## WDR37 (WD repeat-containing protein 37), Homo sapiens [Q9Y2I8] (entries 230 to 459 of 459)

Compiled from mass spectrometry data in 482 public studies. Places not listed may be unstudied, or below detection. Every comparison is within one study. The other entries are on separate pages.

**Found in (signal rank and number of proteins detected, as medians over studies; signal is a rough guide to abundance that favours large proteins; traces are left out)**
293T cells (Homo sapiens with Severe acute respiratory syndrome coronavirus 2) | no. 4100 of 7600 (1 study)
SK-N-BE(2) cells | no. 4100 of 7600 (1 study)
SK-MEL-147 cells | no. 4200 of 8000 (1 study)
bronchial epithelial cells (Homo sapiens with Severe acute respiratory syndrome coronavirus 2) | no. 3400 of 5400 (1 study)
foreskin fibroblasts | no. 4000 of 7200 (1 study)
dermal fibroblasts | no. 3600 of 5800 (5 studies, 1000 to 4000)
ovarian tumor | no. 4000 of 7300 (3 studies, 3100 to 4900)
CD8+ CAR-T cells | no. 3800 of 6400 (1 study)
iPSC-derived myoblasts | no. 3600 of 5700 (1 study)
ME-1 cells | no. 3600 of 5800 (1 study)
embryoid bodies | no. 4000 of 7200 (1 study)
T47D cells | no. 3800 of 6400 (2 studies, 3700 to 3900)
BT-20 cells | no. 4300 of 8100 (1 study)
anterior lens capsule | no. 3500 of 5500 (1 study)
AMO-1 cells | no. 3500 of 5300 (1 study)
H1299 cells | no. 4100 of 7500 (2 studies, 3100 to 5200)
RS4;11 cells | no. 3700 of 5800 (1 study)
differentiated neural progenitor cells | no. 3700 of 5900 (1 study)
Jurkat cells | no. 4100 of 7500 (6 studies, 3800 to 5800)
jejunal mucosa | no. 3900 of 6400 (1 study)
SET-2 cells | no. 3700 of 5900 (1 study)
cancer cell lines | no. 4100 of 7300 (1 study)
blastocyst | no. 3700 of 5800 (1 study)
MCF-7 cells | no. 4200 of 7300 (10 studies, middle half 3900 to 4500)
prostate cancer organoids | no. 4100 of 7100 (1 study)
double-positive cells | no. 3700 of 5800 (1 study)
articular chondrocytes | no. 4200 of 7200 (1 study)
Huh7 cells (Homo sapiens with Severe acute respiratory syndrome coronavirus 2) | no. 4300 of 7600 (1 study)
Huh7 cells | no. 4600 of 8700 (4 studies, 3300 to 6100)
293T cells | no. 4300 of 7600 (1 study)
MOLT-4 cells | no. 3500 of 5000 (1 study)
cultured cancer cells | no. 4500 of 8300 (1 study)
A549 cells | no. 4400 of 8000 (8 studies, middle half 4300 to 4600)
neural stem cells | no. 4600 of 8400 (2 studies, 4500 to 4700)
Calu-3 cells | no. 4300 of 7400 (2 studies, 3700 to 4900)
SH-SY5Y cells | no. 4500 of 8000 (10 studies, middle half 3900 to 4700)
22Rv1 cells | no. 4100 of 6700 (3 studies, 3500 to 4300)
EOL-1 cells | no. 3900 of 5900 (1 study)
OPM-2 cells | no. 4600 of 8100 (1 study)
LM2 cells | no. 4400 of 7400 (1 study)
colorectal cancer organoids | no. 4000 of 6300 (2 studies, 3900 to 4200)
KG-1a cells | no. 3900 of 6000 (1 study)
HaCaT cells | no. 4700 of 8400 (3 studies, 3900 to 5500)
MDA-MB-231 cells | no. 4200 of 6800 (10 studies, middle half 3800 to 4600)
HEK293T cells | no. 4400 of 7400 (10 studies, middle half 3600 to 5600)
VCaP cells | no. 4300 of 7100 (1 study)
glioblastoma cells | no. 4300 of 7200 (3 studies, 1800 to 5000)
intestinal organoid monolayers (Homo sapiens with microbial community) | no. 4100 of 6300 (1 study)
HAP1 cells | no. 4900 of 9000 (2 studies, 3800 to 6000)
OCI-AML2 cells | no. 4000 of 6100 (1 study)
HEK293 cells | no. 4700 of 8200 (10 studies, middle half 4500 to 4800)
induced pluripotent stem cells | no. 4600 of 8000 (5 studies, 2100 to 5700)
U937 cells | no. 4400 of 7300 (1 study)
organotypic epidermis | no. 4200 of 6700 (1 study)
mammary xenograft tumor (Homo sapiens with Mus musculus) | no. 4700 of 8100 (1 study)
liver spheroids | no. 4000 of 5900 (1 study)
OCI-AML5 cells | no. 4000 of 5900 (1 study)
NCI-H2030 cells | no. 4100 of 6200 (1 study)
ovarian clear cell carcinoma cells | no. 4100 of 6100 (1 study)
IMR-90 cells | no. 4500 of 7500 (1 study)
colon goblet cells | no. 4300 of 6800 (1 study)
HEL92.1.7 cells | no. 4000 of 5800 (1 study)
A431 cells | no. 4700 of 7900 (1 study)
HT-1080 cells | no. 4800 of 8500 (2 studies, 4700 to 5000)
TEX cells | no. 4300 of 6800 (1 study)
HL-60 cells | no. 4000 of 5700 (1 study)
HCT116 cells | no. 4400 of 7200 (5 studies, 3400 to 6200)
liver metastasis | no. 4400 of 7000 (1 study)
BLM cells | no. 4700 of 7700 (1 study)
NCI-H660 cells | no. 5200 of 9500 (1 study)
A-498 cells | no. 4600 of 7400 (1 study)
iPSC-derived midbrain progenitor cells | no. 4400 of 6700 (1 study)
DAOY cells | no. 4500 of 7000 (1 study)
PC-3 cells | no. 4400 of 6600 (2 studies, 4400 to 4500)
colon organoids | no. 4700 of 7500 (1 study)
K562 cells | no. 4800 of 7600 (8 studies, middle half 4200 to 4900)
transplanted colon organoids | no. 4500 of 6700 (1 study)
HT-29 cells | no. 5000 of 8300 (4 studies, 3800 to 5400)
neural progenitor cells | no. 4800 of 7500 (2 studies, 4700 to 4900)
giant cell tumor of bone cells | no. 4700 of 7000 (1 study)
LPS141 cells | no. 5000 of 8200 (1 study)
HMy2.C1R cells | no. 4900 of 7700 (1 study)
SNU-C5 cells | no. 5000 of 8000 (1 study)
SNU-C5 cells (Homo sapiens with Escherichia coli) | no. 5400 of 9100 (1 study)
head and neck squamous cell carcinoma tumor | no. 5400 of 9200 (1 study)
SK-MEL-2 cells | no. 4600 of 6600 (1 study)
MCF10A cells | no. 4900 of 7300 (3 studies, 4800 to 5200)
LS1034 cells | no. 5200 of 7900 (1 study)
LX-2 cells | no. 5000 of 7300 (2 studies, 4800 to 5200)
1321N1 cells | no. 6100 of 11000 (1 study)
Flp-In T-REx 293 cells | no. 5400 of 8300 (1 study)
HFFF-TERT fibroblasts (Homo sapiens with Human betaherpesvirus 5) | no. 5200 of 7800 (1 study)
LP-1 cells | no. 5400 of 8100 (1 study)
cholangiocytes | no. 5200 of 7500 (1 study)
SW480 cells | no. 5600 of 8500 (1 study)
HepG2 cells | no. 5400 of 7800 (7 studies, 1900 to 5700)
T-REx-293 cells | no. 5900 of 8900 (1 study)
HEK293 Flp-In cells | no. 5800 of 8400 (1 study)
SW1463 cells | no. 5900 of 8600 (1 study)
KCNR cells | no. 6000 of 8700 (1 study)
MAST109 cells | no. 6000 of 8700 (1 study)
Mast97 cells | no. 6100 of 8700 (1 study)

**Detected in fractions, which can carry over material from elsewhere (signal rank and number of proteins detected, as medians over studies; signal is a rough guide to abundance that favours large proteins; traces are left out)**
angular gyrus, sarkosyl-insoluble fraction | no. 95 of 7500 (1 study)
cerebral cortex, sarkosyl-insoluble fraction | no. 160 of 1800 (1 study)
frontal cortex, sarkosyl-insoluble fraction | no. 220 of 2100 (1 study)
cerebral cortex, insoluble fraction | no. 270 of 1200 (1 study)
cerebral cortex, synaptoneurosomes | no. 730 of 5400 (1 study)
angular gyrus, Sarkosyl-soluble fraction | no. 730 of 4000 (1 study)
brain, sarkosyl-insoluble fraction | no. 630 of 2500 (1 study)
cerebral cortex, microvessels | no. 1100 of 6100 (1 study)
retinal pigment epithelium, mitochondria-enriched fraction | no. 1200 of 4100 (1 study)
spinal cord, synaptoneurosomes | no. 1600 of 5500 (1 study)

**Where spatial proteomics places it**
nucleus | THP-1 cells, CFBE41o- cells
cytosol, including cytoskeleton | HCC827 cells, MCF7 cells

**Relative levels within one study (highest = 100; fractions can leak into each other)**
autonomic ganglia cancer cell lines 100, biliary tract cancer cell lines 89, haematopoietic and lymphoid cancer cell lines 83, prostate cancer cell lines 80, down to pleura cancer cell lines 41
HCC70 cells 100, MCF7 cells 84, HCC1187 cells 70, HCC1569 cells 62, down to HCC1937 cells 53
T47D cells 100, HCC38 cells 86, HCC1419 cells 83, MCF7 cells 78, down to BT-20 cells 47
SUM185PE cells 100, MDA-MB-453 cells 61, HCC2157 cells 58, MDA-MB-231 cells 52, down to MDA-MB-468 cells 41
Kasumi-1 cells 100, OCI-AML3 cells 65, ME-1 cells 58, HL-60 cells 57, down to Mono-Mac-6 cells 20
COG-LL-394h cells 100, COG-LL-355h cells 84, MHH-CALL-4 cells 65, TALL-104 cells 65, down to PF-382 cells 27
TT cells 100, COR-L24 cells 53, SU.86.86 cells 4, KYSE-270 cells 1
iPSC-derived endothelial cells 100, HUVEC 65, induced pluripotent stem cells 29
MCF7 cells 100, SK-MEL-2 cells 65, SK-MEL-147 cells 59, NCI-H2030 cells 58, down to NCI-H1975 cells 23
AsPC-1 cells 100, HPAC cells 37, Panc 10.05 cells 32, PANC-1 cells 28, down to MIA PaCa-2 cells 20

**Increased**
day 43 vs day 0 of differentiation [human cerebral organoids derived from stem cells]: 1.4x (n=4)
day 70 vs day 0 of differentiation [human cerebral organoids derived from stem cells]: 1.9x (n=4)
day 120 vs day 0 of differentiation [human cerebral organoids derived from stem cells]: 2.1x (n=4)
cortical organoids (IDMA medium) vs undifferentiated iPSCs [10-week cortical organoids differentiated from human induced pluripotent stem cells vs human induced pluripotent stem cells (UCLiOO017-A-1 line)]: 39x (n=3)
cortical organoids (BrainPhys medium) vs undifferentiated iPSCs [10-week cortical organoids differentiated from human induced pluripotent stem cells vs human induced pluripotent stem cells (UCLiOO017-A-1 line)]: 32x (n=3)
14 days of differentiation (PBS) vs undifferentiated [human neural stem cells differentiated in culture for 14 days vs human neural stem cells in culture]: 2.7x (n=3)
embryoid body differentiation vs undifferentiated stem cells [embryoid bodies differentiated from human HS980 embryonic stem cells vs human HS980 embryonic stem cells]: 1.7x (n=3)
YRDC knockdown vs control knockdown, both in high threonine medium [human GSC456 glioblastoma stem cells]: 1.3x (n=4)
ATP5F1B knockout vs wild type [human HEK293 cells]: 1.8x (n=3)
chronic heat stress 39 °C for 4 days vs 37 °C, Hsp90α knockout [human HEK293T cells]: 1.6x (n=3)
chronic heat stress 39 °C for 4 days vs 37 °C, Hsp90β knockout [human HEK293T cells]: 1.5x (n=3)
MLN4924 vs DMSO in complete medium [human HEK293T cells]: 1.8x (n=4)
50 µM mitragynine (24 h) vs DMSO vehicle [human HT-29 colorectal adenocarcinoma cells]: 1.8x (n=5)
ionizing radiation-induced senescence vs proliferating cells [human hTERT RPE-1 retinal pigment epithelial cells]: 2.2x (n=4)
Inflachromene (5 days) vs untreated [proliferative early-passage human IMR90 lung fibroblasts]: 1.5x (n=3)
Ngn2-induced neurons (18 days) vs hiPSCs [human hiPSC-derived Ngn2-induced neurons vs human hiPSCs]: 27x (n=2)
day 2 vs day 0 of neuronal differentiation [H9 human embryonic stem cells differentiating into induced neurons by NGN2 induction]: 1.4x (n=2)
day 4 vs day 0 of neuronal differentiation [H9 human embryonic stem cells differentiating into induced neurons by NGN2 induction]: 2.3x (n=2)
day 6 vs day 0 of neuronal differentiation [H9 human embryonic stem cells differentiating into induced neurons by NGN2 induction]: 2.4x (n=2)
day 8 vs day 0 of neuronal differentiation [H9 human embryonic stem cells differentiating into induced neurons by NGN2 induction]: 3x (n=2); this study has 2 more such comparisons
day 15 vs day 9 of differentiation [human iPSC-derived NGN2-induced glial-free excitatory neurons (igNeurons) differentiated from iPSCs]: 2x (n=3)
day 7 of neuronal induction vs undifferentiated iPSCs [human iPSC-derived cells carrying doxycycline-inducible NGN2, cultured feeder-free]: 6.3x (n=3)
day 14 of neuronal induction vs undifferentiated iPSCs [human iPSC-derived cells carrying doxycycline-inducible NGN2, cultured feeder-free]: 8.2x (n=3)
day 60 vs day 5 of maturation, wild type [human iPSC-derived cardiomyocytes]: 3.2x (n=3)
day 60 vs day 5 of maturation, cTnC D65A mutant [human iPSC-derived cardiomyocytes]: 3.1x (n=3)
iPSC-derived endothelial cells (day 21) vs undifferentiated iPSCs [human iPSC-derived endothelial cells vs human induced pluripotent stem cells]: 3.3x (n=3)
day 17 of differentiation vs day 0 [human induced pluripotent stem cells differentiated into keratinocytes in culture]: 2.2x (n=5)
day 3 of neuronal differentiation vs undifferentiated iPSCs [human KOLF2.1J iPSCs differentiated into neurons in culture]: 2x (n=5)
day 7 of neuronal differentiation vs undifferentiated iPSCs [human KOLF2.1J iPSCs differentiated into neurons in culture]: 3.9x (n=5)
day 10 of neuronal differentiation vs undifferentiated iPSCs [human KOLF2.1J iPSCs differentiated into neurons in culture]: 6.9x (n=5)
day 14 of neuronal differentiation vs undifferentiated iPSCs [human KOLF2.1J iPSCs differentiated into neurons in culture]: 8.9x (n=5); this study has 2 more such comparisons
day 5 vs day 0 of doxycycline-induced NGN3 differentiation [human NGN3-inducible iPSC-derived neurons (NGN3m line) differentiated in culture]: quantified only in Day 5 (n=3)
day 5 vs day 3 of doxycycline-induced NGN3 differentiation [human NGN3-inducible iPSC-derived neurons (NGN3m line) differentiated in culture]: quantified only in Day 5 (n=3)
day 4 of differentiation vs day 0 iPSCs [human Ff-I01 iPSCs differentiated into hepatocyte-like cells in 2D culture]: 1.7x (n=2)
day 9 of differentiation vs day 0 iPSCs [human Ff-I01 iPSCs differentiated into hepatocyte-like cells in 2D culture]: 1.4x (n=3)
day 11 of differentiation vs day 0 iPSCs [human Ff-I01 iPSCs differentiated into hepatocyte-like cells in 2D culture]: 1.3x (n=3)
10-fold excess cysteine vs complete medium (24 h) [human K562 cells]: 1.9x (n=4)
differentiation day 3 (72 h) vs proliferating myoblasts (day -1) [immortalized human KM155C25 skeletal muscle satellite cells]: 1.4x (n=3)
differentiation day 4 (96 h) vs proliferating myoblasts (day -1) [immortalized human KM155C25 skeletal muscle satellite cells]: 1.5x (n=3)
LNCaP prostate cancer cells vs benign RWPE-1 cells, both in MEM [human LNCaP prostate cancer cells vs human RWPE-1 benign prostate epithelial cells]: 2.1x (n=3)
10 nM R1881 vs ethanol vehicle [human LNCaP cells grown in charcoal-stripped serum medium]: 1.8x (n=3)
day 15 of differentiation vs day 0, wild type [human LUHMES cells differentiated towards neurons in culture]: 8x (n=3)
long-term estrogen-deprived (LTED) vs parental, both serum-starved and unstimulated [human MCF7 breast cancer cells]: 2.1x (n=3)
long-term estrogen-deprived (LTED) cells in their own estrogen-free medium vs parental cells in normal medium [human MCF7 breast cancer cells]: 1.9x (n=3)
long-term estrogen deprivation vs parental regular medium [human MCF7 breast cancer cells]: 2.3x (n=3)
palbociclib (7 days) vs DMSO, in serum-containing medium [human MDA-MB-231 breast cancer cells]: 2x (n=2)
palbociclib (7 days) vs DMSO, serum-free medium for the last 24 h [human MDA-MB-231 breast cancer cells]: 2x (n=3)
100 nM crenolanib vs DMSO control [extracellular vesicles secreted by human MOLM-14 acute myeloid leukemia cells]: 1.3x (n=3)
IGF1 supplementation vs none, day 5 of differentiation [primary human myotubes differentiated in culture from skeletal muscle myoblasts in serum-free medium]: 1.5x (n=4)
day 10 vs day 1 of differentiation, with IGF1 [primary human myotubes differentiated in culture from skeletal muscle myoblasts in serum-free medium]: 1.6x (n=4)
RMC-7977 (168 h) vs DMSO [human PANC-1 pancreatic cancer cells]: 1.6x (n=3)
day 8 vs day 0 of neuronal induction, 2D culture [human ReNcell neural stem cells differentiated into neurons]: 1.8x (n=2)
day 18 vs day 0 of neuronal induction, 2D culture [human ReNcell neural stem cells differentiated into neurons]: 1.9x (n=2)
day 3 vs day 0 of neuronal induction, 3D culture [human ReNcell neural stem cells differentiated into neurons]: 1.4x (n=2)
day 8 vs day 0 of neuronal induction, 3D culture [human ReNcell neural stem cells differentiated into neurons]: 1.8x (n=2)
day 18 vs day 0 of neuronal induction, 3D culture [human ReNcell neural stem cells differentiated into neurons]: 1.9x (n=2)
HFrEF without right ventricular dysfunction vs non-failing donor hearts [right ventricular myocardium of human hearts]: quantified only in HFrEF noRVD (n=10)
palbociclib 6 days vs 2 days [human RPE1 cells arrested in G1 with palbociclib]: 1.3x (n=3)
differentiated vs undifferentiated, wild type [human SH-SY5Y neuroblastoma cells]: 1.7x (n=3)
2 days after wounding vs 1 day after wounding [full-thickness skin biopsies from leg wounds of healthy older adults]: 1.8x (n=14)
7 days after wounding vs 1 day after wounding [full-thickness skin biopsies from leg wounds of healthy older adults]: 1.8x (n=14)
SW620 vs SW480 cells [human SW620 colorectal adenocarcinoma cells vs human SW480 colorectal adenocarcinoma cells]: 1.8x (n=3)
2% DMSO vs N2B27 medium without DMSO [human naive pluripotent stem cells differentiated in 2D culture toward trophectoderm]: 2x
1 nM R1881 for 28 h vs DMSO [human VCaP prostate cancer cells after 2 days in hormone-deprived medium]: 1.6x (n=3)

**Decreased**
EBV infection (2 days) vs uninfected [primary B cells isolated from human peripheral blood and cultured]: 1.6x (n=3)
EBV infection (4 days) vs uninfected [primary B cells isolated from human peripheral blood and cultured]: 3.3x (n=3)
EBV infection (7 days) vs uninfected [primary B cells isolated from human peripheral blood and cultured]: 4x (n=3)
EBV infection (14 days) vs uninfected [primary B cells isolated from human peripheral blood and cultured]: 3.9x (n=3)
EBV infection (28 days) vs uninfected [primary B cells isolated from human peripheral blood and cultured]: 3.9x (n=3)
FBL knockdown vs scrambled control, 96 h [cultured human cells]: 1.3x (n=3)
iPSC 201B7 vs parental dermal fibroblasts [human induced pluripotent stem cells 201B7 vs human dermal fibroblasts HDF1388 in culture]: 1.6x (n=3)
chronic BRAF-inhibitor resistant vs parental, both DMSO-treated [human K029A melanoma cells]: 2x (n=3)
PUM2 siRNA vs non-targeting siRNA [human KGN granulosa tumor cells]: 2x (n=3)
radioresistant OE33R vs parental radiosensitive OE33P [human OE33 oesophageal adenocarcinoma cells]: 1.7x (n=4)
acinar cell carcinoma vs normal [formalin-fixed paraffin-embedded pancreas tissue from people]: 1.7x (n=9)
pancreatoblastoma vs normal [formalin-fixed paraffin-embedded pancreas tissue from people]: 1.8x (n=9)
5 uM brequinar (24 h) vs DMSO [human PaTu-8988T pancreatic cancer cells]: 1.4x (n=3)
chronic vs acute stimulation at day 6 [in vitro stimulated primary human T cells]: 2.8x (n=3)
chronic vs acute stimulation at day 8 [in vitro stimulated primary human T cells]: 5.4x (n=3)

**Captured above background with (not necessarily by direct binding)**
anti-SND1 pull-down vs IgG, uninfected cells [co-immunoprecipitations from human A549-ACE2 cells]: 2.2x (n=2)
anti-SND1 pull-down vs IgG, SARS-CoV-2 infected cells [co-immunoprecipitations from human A549-ACE2 cells]: 3.6x (n=2)
StcE E447D pull-down vs unenriched lysate [StcE E447D mucin pull-downs from human Capan-2 pancreatic cancer cell lysate vs human Capan-2 pancreatic cancer cell lysate]: 23x (n=3)
anti-HUWE1 pull-down vs IgG control, in parental cells [immunoprecipitates from human HCT116 cells]: 4x (n=3)
anti-HUWE1 pull-down vs IgG control, in HUWE1-WT cells [immunoprecipitates from human HCT116 cells]: 4.8x (n=3)
HUWE1 pull-down vs IgG control, parental cells [immunoprecipitates from parental human HCT116 cells]: quantified only in Parental HUWE1 IP (n=3)
HUWE1 pull-down vs IgG control, HUWE1-WT cells [immunoprecipitates from human HCT116 cells with the wild-type HUWE1 cysteine re-introduced at the endogenous locus]: quantified only in WT HUWE1 IP (n=3)
APEX2-ULK1 vs APEX2 alone, both with non-targeting siRNA [APEX2 proximity-labelling streptavidin pull-downs from human HEK293 Flp-In T-REx cells]: 4.1x (n=3)
GFP-TRIB2 pull-down vs GFP alone [anti-GFP pull-downs from human HEK293T cells transiently expressing GFP-fusion proteins]: 300x (n=3)
EPHA2-BirA*-FLAG BioID vs YFP-BirA*-FLAG control [streptavidin pull-downs from human HEK293 T-REx cells expressing BirA*-FLAG fusions, induced with tetracycline and treated with biotin]: 6.1x (n=3)
1 µM XO44 probe vs no probe (DMSO only) [XO44 probe pull-downs from human MV4-11 cells]: quantified only in Probe only (n=2)
HA-Ub-PA probe pull-down vs no-probe control [anti-HA pull-downs from human SH-SY5Y neuroblastoma cell lysates]: 3.3x (n=2)
APEX2-ULK1 wild type vs APEX2 alone, both tethered to mitochondria [APEX2 proximity-labelling streptavidin pull-downs from human U2OS Flp-In T-REx cells expressing mitochondria-anchored FRB-FIS1]: 4.9x (n=3)

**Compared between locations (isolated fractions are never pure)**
density fraction 4 (endo-lysosomal-enriched EVs) vs fraction 1 (plasma membrane-enriched EVs) [extracellular vesicles isolated by density gradient from postmortem brain tissue of individuals with Alzheimer's disease]: 3.4x higher (n=8)
density fraction 7 (mitochondria-enriched EVs) vs fraction 4 (endo-lysosomal-enriched EVs) [extracellular vesicles isolated by density gradient from postmortem brain tissue of individuals with Alzheimer's disease]: 1.6x lower (n=8)
nucleus vs cytosol, resting cells [Homo sapiens CD4+ T cells]: 3.2x lower (n=3)
membrane/organelle fraction vs cytosol, resting cells [Homo sapiens CD4+ T cells]: 2.5x lower (n=3)
foreskin fibroblasts vs HS980 embryonic stem cells [Homo sapiens]: 1.6x higher (n=3)
immortalized HCMEC/D3 cells vs primary HBMVEC [Homo sapiens]: 2.1x lower (n=3)
HT-29 cells vs iPSCs [Homo sapiens]: 1.3x lower (n=3)
ductal organoids vs exocrine tissue [Homo sapiens]: 2.8x lower (n=2)
white matter vs cortex in control brain [laser-microdissected formalin-fixed post-mortem human brain tissue]: 1.6x lower (n=3)

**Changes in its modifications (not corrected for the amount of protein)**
S24 phosphorylation (Q9Y2I8): 4 days vs 0 min of differentiation [human pluripotent stem cells differentiating into cerebral organoids]: 1.7x higher (n=4)
S24 phosphorylation (Q9Y2I8): 8 days vs 0 min of differentiation [human pluripotent stem cells differentiating into cerebral organoids]: 5.6x higher (n=4)
S30 phosphorylation (Q9Y2I8): long-term estrogen-deprived (LTED) cells in their own estrogen-free medium vs parental cells in normal medium [human MCF7 breast cancer cells]: 5.4x higher (n=3)
S30 phosphorylation (Q9Y2I8): 8 days vs 0 min of differentiation [human pluripotent stem cells differentiating into cerebral organoids]: 1.4x higher (n=4)
S31 phosphorylation (Q9Y2I8): 8 days vs 0 min of differentiation [human pluripotent stem cells differentiating into cerebral organoids]: 1.4x higher (n=4)